Equus caballus ADAMTS like 5 (ADAMTSL5) [A0A9L0S6H9]

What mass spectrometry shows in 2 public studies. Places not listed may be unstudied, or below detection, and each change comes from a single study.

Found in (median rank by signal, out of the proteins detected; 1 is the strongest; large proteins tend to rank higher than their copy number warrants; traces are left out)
  articular cartilage; rank 1300 of 3000 (1 study)
  common digital extensor tendon; rank 2100 of 3800 (1 study)
  superficial digital flexor tendon; rank 2400 of 4600 (1 study)